## HIVEP3, Transcription factor HIVEP3, Homo sapiens

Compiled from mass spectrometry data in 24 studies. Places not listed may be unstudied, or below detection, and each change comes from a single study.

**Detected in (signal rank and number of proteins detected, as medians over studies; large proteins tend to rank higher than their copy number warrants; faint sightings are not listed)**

- low-density neutrophils	no. 250 of 3200 (1 study)
- IMR-32 cells	no. 870 of 3200 (1 study)
- macrophages	no. 1200 of 3900 (1 study)
- THP-1 macrophages (Homo sapiens with Vaccinia virus)	no. 2400 of 7200 (1 study)
- embryonic stem cells	no. 2900 of 7200 (1 study)
- THP-1 macrophages	no. 3100 of 5200 (4 studies, 2100 to 3600)
- SUM159PT cells	no. 3800 of 5500 (1 study)
- THP-1 cells	no. 3900 of 5700 (2 studies, 2900 to 4800)
- mesenchymal stem cells	no. 4300 of 6800 (1 study)
- JJN-3 cells	no. 4900 of 8400 (1 study)
- OCI-Ly1 cells	no. 5400 of 7900 (1 study)
- MDA-MB-231 cells	no. 6200 of 9400 (1 study)

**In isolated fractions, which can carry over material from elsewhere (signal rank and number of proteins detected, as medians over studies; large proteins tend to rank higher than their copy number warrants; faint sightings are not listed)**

- aorta, heparin cation exchange peak	no. 460 of 1900 (1 study)

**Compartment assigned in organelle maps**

- nucleus	NCI-H727 cells

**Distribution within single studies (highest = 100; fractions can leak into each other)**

- DND-41 cells 100, MHH-CALL-4 cells 95, ALL-SIL cells 87, COG-LL-394h cells 60, down to MOLT-14 cells 13

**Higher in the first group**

- co-culture with neural progenitor cells vs spheroids alone [human MCF-7 breast cancer cells FACS-sorted from 3D spheroids]: 2.2× (n=4)

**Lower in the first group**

- riboflavin-deficient vs 1 µM riboflavin medium, 144 h [human A375 melanoma cells]: 1.9× (n=5)
- IFN-γ (48 h) vs no IFN-γ, both with negative control siRNA [human NCI-H1944 lung adenocarcinoma cells]: 1.9× (n=3)

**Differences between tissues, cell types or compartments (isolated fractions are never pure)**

- heparin cation exchange peak vs protein extract [guanidine-HCl extracts of thoracic aortic aneurysm tissue from patients]: 13× higher (n=4)
- nucleus vs cytosol, resting cells [Homo sapiens CD4+ T cells]: 1.8× higher (n=3)
- low-density vs normal-density neutrophils, both after surgery [Homo sapiens]: 4.4× higher (n=4)

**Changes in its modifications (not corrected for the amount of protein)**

- S1012 phosphorylation (Q5T1R4): 30 min anti-IgM stimulation vs unstimulated, both with DMSO solvent [human BL-2 Burkitt lymphoma cells]: 1.5× lower (n=2)
- S1012 phosphorylation (Q5T1R4): 10% serum (10 min) vs untreated [human BT-474 cells]: 1.8× lower (n=4)
- S1050 phosphorylation (Q5T1R4): 30 min anti-IgM stimulation vs unstimulated, both with DMSO solvent [human BL-2 Burkitt lymphoma cells]: 1.5× lower (n=2)
- S1433 phosphorylation (Q5T1R4): 10% serum (10 min) vs untreated [human HaCaT cells]: 5× lower (n=4)
- S1433 phosphorylation (Q5T1R4): 10% serum (10 min) vs untreated [human ML-1 cells]: 2.8× lower (n=4)
- S1964 phosphorylation (Q5T1R4): 30 min anti-IgM stimulation vs unstimulated, both with DMSO solvent [human BL-2 Burkitt lymphoma cells]: 1.6× lower (n=2)
- S1964 phosphorylation (Q5T1R4): MRTX1257 (24 h) vs DMSO [human MIA PaCa-2 pancreatic cancer cells]: 1.4× lower (n=4)
- S1970 phosphorylation (Q5T1R4): 30 min anti-IgM stimulation vs unstimulated, both with DMSO solvent [human BL-2 Burkitt lymphoma cells]: 2.2× lower (n=2)
- S2009 phosphorylation (Q5T1R4): 10% serum (10 min) vs untreated [human DLD-1 cells]: 8.4× lower (n=4)
- S2034 phosphorylation (Q5T1R4): DYRK1A(WT)-SFB overexpression vs parental [human RPE-1 retinal pigment epithelial cells]: 1.5× higher (n=4)
- S2034 phosphorylation (Q5T1R4): kinase-dead DYRK1A(K188R)-SFB vs wild-type DYRK1A-SFB overexpression [human RPE-1 retinal pigment epithelial cells]: 2.2× lower (n=4)
- S2067 phosphorylation (Q5T1R4): 30 min anti-IgM stimulation vs unstimulated, both with DMSO solvent [human BL-2 Burkitt lymphoma cells]: 1.4× lower (n=2)
- S2354 phosphorylation (Q5T1R4): 10% serum (10 min) vs untreated [human MIA PaCa-2 cells]: 92× lower (n=4)
- S2354 phosphorylation (Q5T1R4): DYRK1A(WT)-SFB overexpression vs parental [human RPE-1 retinal pigment epithelial cells]: 1.3× higher (n=4)
- S2354 phosphorylation (Q5T1R4): kinase-dead DYRK1A(K188R)-SFB vs wild-type DYRK1A-SFB overexpression [human RPE-1 retinal pigment epithelial cells]: 1.6× lower (n=4)
- S2354 phosphorylation (Q5T1R4): additional 10% serum (10 min) vs untreated [human SU-DHL-4 cells]: 110× lower (n=4)
- S2373 phosphorylation (Q5T1R4): 30 min anti-IgM stimulation vs unstimulated, both with DMSO solvent [human BL-2 Burkitt lymphoma cells]: 2× lower (n=2)
- S2382 phosphorylation (Q5T1R4): 10% serum (10 min) vs untreated [human HaCaT cells]: 3.3× lower (n=4)
- S495 phosphorylation (Q5T1R4): 30 min anti-IgM stimulation vs unstimulated, both with DMSO solvent [human BL-2 Burkitt lymphoma cells]: 2.4× lower (n=2)
- S496 phosphorylation (Q5T1R4): 30 min anti-IgM stimulation vs unstimulated, both with DMSO solvent [human BL-2 Burkitt lymphoma cells]: 2.1× lower (n=2)
- S545 phosphorylation (Q5T1R4): 10% serum (10 min) vs untreated [human BT-474 cells]: 3.8× higher (n=4)
- S720 phosphorylation (Q5T1R4): 30 min anti-IgM stimulation vs unstimulated, both with DMSO solvent [human BL-2 Burkitt lymphoma cells]: 1.5× lower (n=2)
- S756 phosphorylation (Q5T1R4): 10% serum (10 min) vs untreated [human ML-1 cells]: 8.6× lower (n=4)
- S933 phosphorylation (Q5T1R4): 10% serum (10 min) vs untreated [human ML-1 cells]: 1.5× lower (n=4)
- S993 phosphorylation (Q5T1R4): 10% serum (10 min) vs untreated [human BT-474 cells]: 3× lower (n=4)
- S993 phosphorylation (Q5T1R4): 10% serum (10 min) vs untreated [human DLD-1 cells]: 2× lower (n=4)
- S993 phosphorylation (Q5T1R4): 10% serum (10 min) vs untreated [human HaCaT cells]: 2.4× lower (n=4)
- T892 phosphorylation (Q5T1R4): 10% serum (10 min) vs untreated [human ML-1 cells]: 28× lower (n=4)